## Arabidopsis thaliana MNU2 – Emb|CAB71880.1

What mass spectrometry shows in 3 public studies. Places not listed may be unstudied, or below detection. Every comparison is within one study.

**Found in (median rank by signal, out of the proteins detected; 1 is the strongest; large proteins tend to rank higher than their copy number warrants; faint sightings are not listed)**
mature pollen	no. 2200 of 3700 (1 study)
seedling	no. 3700 of 5800 (1 study)
whole plant	no. 5700 of 10000 (1 study)